## Glycine max GLYMA_13G144800 – Adenosine kinase

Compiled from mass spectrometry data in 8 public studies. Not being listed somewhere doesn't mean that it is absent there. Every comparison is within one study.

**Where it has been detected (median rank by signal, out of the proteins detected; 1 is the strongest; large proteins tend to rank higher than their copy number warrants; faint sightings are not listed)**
root — no. 82 of 5500 (1 study)
radicle — no. 150 of 3100 (1 study)
leaf — no. 330 of 1800 (4 studies, 250 to 400)
leaf (Glycine max with Tetranychus urticae) — no. 310 of 840 (1 study)
alternative protein food — no. 1200 of 4300 (1 study)
seed — no. 1200 of 3500 (1 study)

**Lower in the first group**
leaves of soybean plants (Glycine max); Tetranychus urticae infestation (21 days) vs not infested: 2.2-fold (n=3)